# MCM3 – DNA helicase in Chlorocebus sabaeus

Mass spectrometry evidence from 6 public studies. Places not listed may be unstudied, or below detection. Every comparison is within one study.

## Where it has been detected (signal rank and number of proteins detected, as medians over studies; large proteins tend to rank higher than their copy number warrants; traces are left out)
• COS-7 cells: #400 of 7900 (1 study)
• Vero E6 cells: #420 of 5100 (2 studies)
• Vero E6 cells (Chlorocebus sabaeus with Severe acute respiratory syndrome coronavirus 2): #540 of 4300 (5 studies, 230 to 570)